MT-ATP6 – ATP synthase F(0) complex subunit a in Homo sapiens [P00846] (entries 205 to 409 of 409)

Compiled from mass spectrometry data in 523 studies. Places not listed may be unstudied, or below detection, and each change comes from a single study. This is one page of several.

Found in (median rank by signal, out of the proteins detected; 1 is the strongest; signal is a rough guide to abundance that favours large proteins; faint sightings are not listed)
  colon organoids  rank 2800 of 7500 (1 study)
  U251 cells  rank 2000 of 3600 (1 study)
  bone marrow mesenchymal stromal cells  rank 2300 of 4800 (2 studies, 570 to 4000)
  epidermal keratinocytes  rank 1900 of 3400 (2 studies, 1200 to 2600)
  neural progenitor cells  rank 2800 of 7500 (2 studies, 1200 to 4400)
  transplanted colon organoids  rank 2200 of 4700 (1 study)
  Huh7 cells  rank 3000 of 8200 (5 studies, 770 to 5700)
  DKFZ-BT66 cells  rank 2500 of 5700 (1 study)
  Calu-3 cells (Homo sapiens with Severe acute respiratory syndrome coronavirus 2)  rank 2900 of 7400 (4 studies, 1300 to 4000)
  ARPE-19 cells  rank 2700 of 6600 (2 studies, 960 to 4400)
  A673 cells  rank 2600 of 5900 (2 studies, 2200 to 3000)
  premotor cortex  rank 2000 of 3700 (1 study)
  HSMM-C3 cells  rank 2200 of 4100 (1 study)
  QBI-293 cells  rank 2800 of 7000 (1 study)
  PEO1 cells  rank 2700 of 6300 (1 study)
  neuroepithelial stem cells  rank 2000 of 3200 (1 study)
  cortical organoids  rank 2200 of 4100 (2 studies, 1900 to 2600)
  KYSE-270 cells  rank 3200 of 8300 (1 study)
  OV231 cells  rank 3000 of 7200 (1 study)
  MDA-MB-468 cells  rank 3700 of 11000 (1 study)
  differentiated neurons  rank 2000 of 3200 (1 study)
  liver sinusoidal endothelial cells  rank 2900 of 6800 (1 study)
  pericytes (Homo sapiens with Human immunodeficiency virus 1 with Severe acute respiratory syndrome coronavirus 2)  rank 2900 of 6500 (1 study)
  lung  rank 3200 of 8300 (2 studies, 1800 to 4700)
  astrocytes (Homo sapiens with Severe acute respiratory syndrome coronavirus 2)  rank 2700 of 5600 (1 study)
  A375 cells  rank 3000 of 6800 (7 studies, 1300 to 6000)
  cancer cell lines  rank 2900 of 6600 (1 study)
  A549 cells (Homo sapiens with Human adenovirus C serotype 5)  rank 2700 of 5600 (1 study)
  astrocytes (Homo sapiens with Human immunodeficiency virus 1 with Severe acute respiratory syndrome coronavirus 2)  rank 2700 of 5600 (1 study)
  induced hepatocytes  rank 2800 of 5900 (1 study)
  intermediate monocytes  rank 2400 of 4100 (1 study)
  Huh7 cells (Homo sapiens with Severe acute respiratory syndrome coronavirus 2)  rank 3200 of 7600 (1 study)
  OCI-AML2 cells  rank 2700 of 5200 (2 studies, 1500 to 3900)
  Ewing sarcoma cells  rank 3200 of 7300 (1 study)
  LS180 cells  rank 3900 of 11000 (1 study)
  DAOY cells  rank 3200 of 7000 (1 study)
  293T cells  rank 3300 of 7600 (1 study)
  Caco-2 cells (Homo sapiens with Severe acute respiratory syndrome coronavirus 2)  rank 3000 of 5900 (2 studies, 1600 to 4300)
  CCRF-CEM cells  rank 2300 of 3600 (1 study)
  tumor pericytes  rank 2900 of 5600 (1 study)
  D283 Med cells  rank 3800 of 9600 (1 study)
  SNU-387 cells  rank 3100 of 6300 (2 studies, 2900 to 3300)
  aortic valve  rank 2400 of 3800 (1 study)
  N/TERT keratinocytes  rank 2700 of 4700 (1 study)
  pericytes (Homo sapiens with Severe acute respiratory syndrome coronavirus 2)  rank 3200 of 6500 (1 study)
  induced neurons  rank 3200 of 6400 (3 studies, 1500 to 6800)
  SU.86.86 cells  rank 3500 of 7900 (1 study)
  293T cells (Homo sapiens with Severe acute respiratory syndrome coronavirus 2)  rank 3500 of 7600 (1 study)
  A549-ACE2 cells  rank 2900 of 5100 (1 study)
  LS1034 cells  rank 3600 of 7900 (1 study)
  meibomian gland carcinoma cells  rank 2600 of 3800 (1 study)
  DKFZ-BT40 cells  rank 3200 of 5600 (1 study)
  Hs 578T cells  rank 3300 of 5800 (1 study)
  A549-ACE2 cells (Homo sapiens with Severe acute respiratory syndrome coronavirus 2)  rank 3100 of 5200 (1 study)
  hippocampus  rank 2800 of 4200 (1 study)
  retinal pigment epithelium  rank 3700 of 7100 (1 study)
  HFF-1 cells (Homo sapiens with Human betaherpesvirus 5)  rank 3100 of 5100 (1 study)
  LNCaP AI cells  rank 3600 of 6700 (1 study)
  SNU-C5 cells (Homo sapiens with Escherichia coli)  rank 4300 of 9100 (1 study)
  iPSC-derived astrocytes (Homo sapiens with JC polyomavirus)  rank 3900 of 7600 (1 study)
  SIG-M5 cells  rank 3500 of 5800 (1 study)
  synovial fibroblasts  rank 3500 of 6000 (1 study)
  HFFF-TERT fibroblasts (Homo sapiens with Vaccinia virus)  rank 3500 of 5800 (1 study)
  left atrium  rank 3400 of 5300 (1 study)
  testis  rank 3600 of 5700 (1 study)
  SNU-C5 cells  rank 4300 of 8000 (1 study)
  kidney tubular epithelial cells  rank 4800 of 9200 (1 study)
  HEL92.1.7 cells  rank 3800 of 5800 (1 study)
  OCI-AML5 cells  rank 3900 of 5900 (1 study)
  melanoma  rank 4400 of 7300 (1 study)
  RKO cells  rank 4400 of 7300 (1 study)
  embryonic stem cells  rank 4900 of 9000 (3 studies, 520 to 6100)
  HFFF2 cells (Homo sapiens with Human betaherpesvirus 5)  rank 4300 of 6800 (1 study)
  bone marrow mesenchymal stem cells  rank 4600 of 7100 (1 study)
  valve interstitial cells  rank 4800 of 7600 (1 study)
  A549 cells (Homo sapiens with Simian adenovirus Y25 with Severe acute respiratory syndrome coronavirus 2)  rank 4400 of 6400 (1 study)
  HaCaT cells (Homo sapiens with Human alphaherpesvirus 1)  rank 4500 of 6600 (1 study)
  MEL202 R625G-DEG cells  rank 5000 of 7900 (1 study)
  THP-1 macrophages (Homo sapiens with Vaccinia virus)  rank 4800 of 7200 (1 study)
  mesenchymal stem cells  rank 4700 of 6800 (1 study)
  giant cell tumor of bone cells  rank 4800 of 7000 (1 study)
  SK-MEL-28 cells  rank 6000 of 11000 (1 study)
  osteosarcoma cells  rank 4900 of 7100 (1 study)
  T-ALL cells  rank 5000 of 7500 (1 study)
  embryoid bodies  rank 6200 of 9000 (1 study)

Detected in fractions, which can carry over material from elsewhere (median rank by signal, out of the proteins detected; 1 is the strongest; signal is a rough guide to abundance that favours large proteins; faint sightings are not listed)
  induced pluripotent stem cells, mitochondria-enriched membranes  rank 17 of 3300 (1 study)
  HEK293T cells, mitochondria  rank 28 of 2900 (1 study)
  K562 cells, mitochondria insoluble fraction  rank 41 of 2700 (1 study)
  SK-N-BE(2)-C cells, plasma membrane  rank 57 of 4900 (1 study)
  Kelly cells, plasma membrane  rank 120 of 3400 (1 study)
  IMR-90 cells, insoluble fraction  rank 250 of 7300 (1 study)
  NGP cells, plasma membrane  rank 230 of 5500 (1 study)
  SH-SY5Y cells, plasma membrane  rank 230 of 4600 (1 study)
  NLF cells, plasma membrane  rank 250 of 4300 (1 study)
  SK-N-AS cells, plasma membrane  rank 250 of 4400 (1 study)
  HCT116 cells, mitochondria  rank 200 of 2700 (1 study)
  IMR-90 cells, soluble fraction  rank 330 of 7100 (1 study)
  cerebral cortex, sarkosyl-insoluble fraction  rank 200 of 1800 (1 study)
  IMR-5 cells, plasma membrane  rank 350 of 4500 (1 study)
  HEK293 cells, mitochondria  rank 440 of 7000 (2 studies, 200 to 690)
  NB-EBC1 cells, plasma membrane  rank 380 of 5000 (1 study)
  neuroblastoma xenograft, plasma membrane  rank 380 of 4300 (1 study)
  lung, soluble fraction  rank 300 of 2300 (1 study)
  K562 cells, mitochondria soluble fraction  rank 290 of 2200 (1 study)
  skeletal muscle, mitochondria-enriched fraction  rank 210 of 1100 (1 study)
  NBL-S cells, plasma membrane  rank 470 of 4800 (1 study)
  brain white matter, myelin  rank 590 of 4600 (1 study)
  adipocytes, mitochondria  rank 420 of 2000 (1 study)
  P493-6 cells, membranes  rank 490 of 2700 (1 study)
  liver, low-speed pellet  rank 700 of 3600 (1 study)
  engineered vascular tissue, ECM-enriched extract (guanidine)  rank 1200 of 7800 (1 study)
  cerebral cortex, microvessels  rank 1200 of 6100 (1 study)
  rhabdomyosarcoma cells, membranes  rank 1100 of 4500 (1 study)
  engineered vascular tissue, soluble extract  rank 1500 of 8100 (1 study)
  liver, microsomes  rank 1000 of 3800 (1 study)
  HEK293 cells, soluble fraction  rank 1100 of 4200 (1 study)
  glioblastoma cells, mitochondria-associated membranes  rank 1500 of 7500 (1 study)

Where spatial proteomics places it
  mitochondrion  U2OS cells, NCI-H1568 cells, NCI-H1975 cells, Flp-In 293 cells, iNeurons, iPSC-CMs
  mitochondrial membrane  HCC827 cells, MCF7 cells

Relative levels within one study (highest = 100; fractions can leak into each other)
  hepatocytes 100, hepatic stellate cells 26, Kupffer cells 22, liver sinusoidal endothelial cells 7
  HL-60 cells 100, SIG-M5 cells 56, Kasumi-1 cells 53, THP-1 cells 52, down to U-937 cells 33
  TT cells 100, COR-L24 cells 82, KYSE-270 cells 51, SU.86.86 cells 48
  Caco-2 cells membranes 100, SK-BR-3 cells membranes 47, PNT2 cells membranes 32
  HepG2 cells 100, SNU-387 cells 84, HuH-1 cells 84, SNU-182 cells 51, down to HLE cells 43
  HepG2 cells 100, HuH-1 cells 84, SNU-387 cells 83, SNU-182 cells 51, down to PH5CH-LTm cells 40
  fractions of MDA-MB-231 cells: motile vesicles 100, blebbisomes 68, large extracellular vesicles 38

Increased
  osteogenic induction for 14 days vs growth medium (day 0), mock control cells — human ASC/TERT1 adipose-derived mesenchymal stem cells carrying an empty vector — 1.9× (n=3)
  adipogenic differentiation (14 days) vs undifferentiated — human bone marrow-derived mesenchymal stromal cells expanded in culture — 2.3× (n=5)
  TWS119 (7 µmol/L) vs DMSO — chronically stimulated human primary CD8+ T cells expanded in culture — 2.4× (n=3)
  90 days of differentiation vs undifferentiated stem cells — human neocortex-derived neuroepithelial stem cell cultures — 5.1× (n=3)
  120 days of differentiation vs undifferentiated stem cells — human neocortex-derived neuroepithelial stem cell cultures — 3.3× (n=2)
  rosiglitazone vs solvent control — adipocytes differentiated in culture from stromal vascular fraction cells of human subcutaneous adipose tissue — 3.1× (n=7)
  YRDC knockdown vs control knockdown, both in high threonine medium — human GSC456 glioblastoma stem cells — 1.6× (n=4)
  MFN2-FLAG re-expression vs MFN2 knockout — human HEK293 cells — 1.8× (n=5)
  hypoxia (1% O2, 1 week) vs normoxia (21% O2) — human HEK293 wild-type cells — 2.3× (n=3)
  CerS6-Flag transfection vs empty vector — human HEK293T cells — 1.6× (n=4)
  narciclasine (24 h) vs DMSO — human HMC3 microglial cells — 2.8× (n=3)
  Torin2 (24 h) vs DMSO — human HMC3 microglial cells — 3.3× (n=3)
  replicative senescent vs proliferative, both ATP-supplemented — NP-40-insoluble fraction of human IMR90 lung fibroblasts — 1.9× (n=4)
  Inflachromene (5 days) vs untreated — proliferative early-passage human IMR90 lung fibroblasts — 1.7× (n=3)
  induced hepatocytes vs iPSCs, both control — induced hepatocytes differentiated from human iPSCs in culture vs human induced pluripotent stem cells — 1.9× (n=5)
  day 60 vs day 5 of maturation, wild type — human iPSC-derived cardiomyocytes — 4.6× (n=3)
  day 60 vs day 5 of maturation, cTnC D65A mutant — human iPSC-derived cardiomyocytes — 5.5× (n=3)
  day 13 of differentiation vs day 0 iPSCs — human Ff-I01 iPSCs differentiated into hepatocyte-like cells in 2D culture — 1.7× (n=3)
  day 17 of differentiation vs day 0 iPSCs — human Ff-I01 iPSCs differentiated into hepatocyte-like cells in 2D culture — 3.1× (n=2)
  day 21 of differentiation vs day 0 iPSCs — human Ff-I01 iPSCs differentiated into hepatocyte-like cells in 2D culture — 2.2× (n=3)
  erdafitinib-resistant vs parental — human JMSU1 bladder cancer cells — 1.6× (n=3)
  imatinib-resistant ImR vs parental K562, both drug-free — human K562 chronic myeloid leukemia cells and their imatinib-resistant derivative ImR — 1.4× (n=4)
  hepatocellular carcinoma vs intrahepatic cholangiocarcinoma on normal liver — fresh-frozen tumour tissue from patients with liver or bile duct cancers — 1.9× (n=6)
  compound T (48 h) vs DMSO — human LNCaP cells — 1.5× (n=3)
  3T3-L1A-derived extracellular vesicles (2 µg/ml, 48 h) vs untreated — human MCF-7 breast cancer cells — 2.5× (n=9)
  tamoxifen-resistant (TAMR) vs parental, both serum-starved and unstimulated — human MCF7 breast cancer cells — 1.8× (n=3)
  Plasmax vs DMEM culture medium — human MDA-MB-231BR breast cancer cells — quantified only in Plasmax (n=3)
  JPH203 vs untreated — human MIA PaCa-2 pancreatic cancer cells — 1.4× (n=3)
  100 nM crenolanib vs DMSO control — human MOLM-14 acute myeloid leukemia cells — 1.3× (n=3)
  wheldone (1 µM, 24 h) vs DMSO — human OV231 ovarian cancer cells — 2.5× (n=3)
  100 nM IMP1088 for 18 h vs DMSO — membrane proteins enriched by Triton X-114 phase separation from human P493-6 cells — 1.8× (n=4)
  RMC-7977 (168 h) vs DMSO — human PANC-1 pancreatic cancer cells — 1.7× (n=3)
  day 59 duct-like organoids vs day 13 pancreatic progenitors — pancreatic cells differentiated in vitro from human embryonic stem cell line HUES8 — 1.6× (n=3)
  day 8 vs day 0 of neuronal induction, 3D culture — human ReNcell neural stem cells differentiated into neurons — 1.3× (n=2)
  long-term endurance training vs untrained, in men — vastus lateralis skeletal muscle of adult men — 1.6× (n=9)
  2 days after wounding vs 1 day after wounding — full-thickness skin biopsies from leg wounds of healthy older adults — 1.4× (n=14)
  PMA-differentiated M0 macrophages vs undifferentiated THP-1 monocytes — PMA-differentiated human THP-1 macrophages vs human THP-1 cells — 2.3× (n=3)

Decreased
  TGS1 knockdown vs control shRNA — human acute myeloid leukaemia cells — 1.8× (n=3)
  LPS (24 h) vs untreated — differentiated polarized monolayers of human ARPE-19 cells — 1.3× (n=3)
  SARS-CoV-2 infection vs mock — primary human brain astrocytes cultured from healthy cortical tissue — 1.9× (n=3)
  HIV-1 and SARS-CoV-2 co-infection vs mock — primary human brain astrocytes cultured from healthy cortical tissue — 2× (n=3)
  7 days storage vs immediate processing, citrate tube — large extracellular vesicles isolated from blood plasma of healthy adults — quantified only in Citrate 0 d (n=3)
  simulated microgravity vs gravity control, 28 days of osteogenic differentiation — human bone marrow stromal cells expanded in culture and differentiated toward osteoblasts — 3.9× (n=3)
  embryoid body differentiation vs undifferentiated stem cells — embryoid bodies differentiated from human HS980 embryonic stem cells vs human HS980 embryonic stem cells — 1.5× (n=3)
  MFN2 knockout vs wild type — human HEK293 cells — 2× (n=5)
  SDHA knockout vs control — human HEK293 cells — 2.1× (n=3)
  ATPAF1, ATPAF2 and FMC1 triple knockout vs wild type — mitoplasts from human HEK293 cells — 4.2× (n=2)
  ATP5PD knockout vs wild type — human HEK293T cells — 4.8× (n=3)
  hepatocellular carcinoma tumor vs adjacent non-tumor tissue — liver tissue from patients with hepatocellular carcinoma — 1.8× (n=124)
  hepatocellular carcinoma tumor vs matched adjacent non-tumor tissue — liver tissue of hepatocellular carcinoma patients — 4.9× (n=8)
  lymphocyte-rich hepatocellular carcinoma vs adjacent normal tissue — formalin-fixed paraffin-embedded liver tissue from patients with hepatocellular carcinoma — 1.5× (n=13)
  severe alcohol-related hepatitis vs healthy liver — RIPA-soluble protein fraction of human liver tissue — 2.7× (n=11)
  TR-57 (150 nM, 48 h) vs DMSO vehicle — human MDA-MB-231 triple-negative breast cancer cells — 2.4× (n=11)
  JPH203 plus MK-2206 vs JPH203 alone — human MIA PaCa-2 pancreatic cancer cells — 1.4× (n=3)
  EZH2 inhibitor vs DMSO — human OCI-Ly18 diffuse large B cell lymphoma cells — 2× (n=4)
  DOT1L inhibitor plus EZH2 inhibitor vs DMSO — human OCI-Ly18 diffuse large B cell lymphoma cells — 1.6× (n=4)
  PC3 prostate cancer cells vs benign RWPE-1 cells, both in MEM — human PC3 prostate cancer cells vs human RWPE-1 benign prostate epithelial cells — 1.6× (n=3)
  retinoic acid then retinoic acid plus TPA in 3% FBS for 6 days vs undifferentiated — human SH-SY5Y neuroblastoma cells — 3.3× (n=3)

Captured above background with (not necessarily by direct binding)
  wild-type envelope pull-down vs control pull-down — anti-FLAG pull-downs from human HaCaT keratinocytes expressing FLAG-tagged dengue virus envelope protein — 3.3× (n=3)
  TurboID-NUDT5 vs TurboID-GFP — streptavidin pull-downs from human HEK293 Flp-In cells expressing doxycycline-induced TurboID-NUDT5, grown with adenosine and biotin vs streptavidin pull-downs from human HEK293 Flp-In cells expressing doxycycline-induced TurboID-GFP, grown with adenosine and biotin — 2.1× (n=3)
  ARL6IP1 homodimer (V1-ARL6IP1/V2-ARL6IP1) pull-down vs Venus control — GFP-Trap pull-downs from human HEK293T cells transiently expressing split-Venus constructs — quantified only in ARL6IP1 homodimer (n=3)
  ARL6IP1-FAM134B heterodimer (V1-ARL6IP1/V2-FAM134B) pull-down vs Venus control — GFP-Trap pull-downs from human HEK293T cells transiently expressing split-Venus constructs — quantified only in Heterodimer (n=3)
  FAM134C homodimer pull-down vs Venus fragments alone — anti-GFP pull-downs from human HEK293T cells transiently expressing split-Venus fragments — quantified only in FAM134C homodimer (n=3)
  FAM134B BiCAP pull-down vs control vector pull-down — anti-GFP BiCAP pull-downs from human HEK293T cells co-expressing V1 and V2 constructs — quantified only in FAM134B (n=3)
  FAM134B BiCAP pull-down vs control vector pull-down, both with Torin 1 — anti-GFP BiCAP pull-downs from human HEK293T cells co-expressing V1 and V2 constructs — quantified only in FAM134B Torin (n=3)
  AFG3L2-His pull-down vs cells without His-tagged bait — anti-His pull-downs from human HEK293T Flp-In T-REx cells after DSP cross-linking and digitonin lysis — 4.9× (n=4)
  AFG3L2 E408Q-His pull-down vs cells without His-tagged bait — anti-His pull-downs from human HEK293T Flp-In T-REx cells after DSP cross-linking and digitonin lysis — 3.1× (n=4)
  probe 5b (2 µM, 1 h) vs DMSO — probe-labelled proteins enriched by NeutrAvidin pull-down from human Jurkat cells — 2.7× (n=3)
  GFP-FAM134B pull-down vs GFP alone — anti-GFP pull-downs from human U2OS cells — quantified only in FAM134B DMSO (n=3)

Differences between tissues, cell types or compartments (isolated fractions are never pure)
  late vs early endosomes, infected without amphotericin B — Homo sapiens A549 cells — 1.5× higher (n=3)
  density fraction 4 (endo-lysosomal-enriched EVs) vs fraction 1 (plasma membrane-enriched EVs) — extracellular vesicles isolated by density gradient from postmortem brain tissue of individuals with Alzheimer's disease — 3.3× higher (n=8)
  density fraction 7 (mitochondria-enriched EVs) vs fraction 4 (endo-lysosomal-enriched EVs) — extracellular vesicles isolated by density gradient from postmortem brain tissue of individuals with Alzheimer's disease — 13× higher (n=8)
  density fraction 8 vs fraction 1 — extracellular vesicles isolated by density gradient from postmortem brain tissue of individuals with Alzheimer's disease — 86× higher (n=5)
  membrane/organelle fraction vs cytosol, resting cells — Homo sapiens CD4+ T cells — 3× higher (n=3)
  hepatic stellate cells vs hepatocytes — Homo sapiens — 3.7× lower (n=3)
  HepG2 cells vs PH5CH hepatocytes — Homo sapiens — 1.9× higher (n=3)
  hiPS cells vs HEK293 cells, both carrying inducible KRAB-dCas9 — Homo sapiens — 1.6× higher (n=3)
  liver sinusoidal endothelial cells vs hepatocytes — Homo sapiens — 14× lower (n=3)
  type II vs type I fibers, before training — Homo sapiens skeletal muscle — 1.5× lower (n=12)